## Polar metabolites in mouse heart six weeks after transverse aortic constriction versus sham surgery

Transverse aortic constriction narrows the aortic arch and forces the left ventricle to pump against raised pressure. Over weeks this causes hypertrophy, fibrosis and a shift in cardiac energy metabolism toward heart failure. Here, hearts from constricted and sham-operated mice, both given vehicle twice daily, were compared by untargeted LC-MS of small polar molecules.

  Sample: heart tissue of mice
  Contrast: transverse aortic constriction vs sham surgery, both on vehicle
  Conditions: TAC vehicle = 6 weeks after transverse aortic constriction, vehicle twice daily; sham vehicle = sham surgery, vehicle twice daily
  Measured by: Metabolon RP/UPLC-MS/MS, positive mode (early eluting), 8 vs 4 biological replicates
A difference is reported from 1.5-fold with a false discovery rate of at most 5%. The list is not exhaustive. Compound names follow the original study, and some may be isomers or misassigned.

Of 171 compounds compared, 17 were higher and 15 lower in “TAC vehicle” than in “sham vehicle”.

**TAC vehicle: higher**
  N-Acetylaspartylglutamic acid: 190×, 8/8 agree
  Pro-Hyp-Pro: 41×, 8/8 agree
  gamma-Glutamylthreonine: 21×, 8/8 agree
  Dihydroxyacetone phosphate: 14×, 7/8 agree
  N,N-Dimethylalanine: 8.7×, 8/8 agree
  Cysteine-glutathione disulfide: 7.3×, 7/8 agree
  5-Hydroxylysine: 4.7×, 8/8 agree
  Ascorbic acid: 4.1×, 8/8 agree
  Putrescine: 3.8×, 8/8 agree
  Trigonelline: 3.4×, 8/8 agree
  Spermidine: 2.9×, 8/8 agree
  3-Aminoisobutyric acid: 2.7×, 8/8 agree
  Glycerophosphoserine (tentative): 2.6×, 8/8 agree
  Tiglylcarnitine: 2.5×, 8/8 agree
  N1-Acetylspermidine or N8-Acetylspermidine: 2.3×, 8/8 agree
  N-Acetylputrescine: 2.3×, 8/8 agree
  Histidine methyl ester: 1.9×, 8/8 agree

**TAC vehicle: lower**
  Anserine: 11×, 8/8 agree
  1-Methyl-4-imidazoleacetic acid: 9×, 8/8 agree
  Carnosine: 8.7×, 8/8 agree
  Acetylcholine: 8.2×, 7/8 agree
  CAR 4:0;DC: 4.7×, 8/8 agree
  Adenine: 4.5×, 8/8 agree
  4-Hydroxyglutamic acid: 4.2×, 8/8 agree
  Succinylcarnitine: 4×, 8/8 agree
  Imidazoleacetic acid: 2.9×, 8/8 agree
  Indole-3-carboxaldehyde: 2.7×, 8/8 agree
  Pantetheine: 2.1×, 8/8 agree
  Hydroxytrimethyllysine (tentative): 2×, 8/8 agree
  Deoxyadenosine: 2×, 8/8 agree
  Carnitine: 1.9×, 8/8 agree
  Nicotinamide: 1.6×, 8/8 agree

Collagen-derived Pro-Hyp-Pro and 5-hydroxylysine rise, consistent with fibrotic remodelling. Putrescine, spermidine and their acetylated forms also increase. The muscle histidine dipeptides anserine and carnosine fall about nine- to eleven-fold; the very large rise in N-acetylaspartylglutamic acid, a molecule best known as a neuropeptide, is unexpected in heart and should be treated with caution.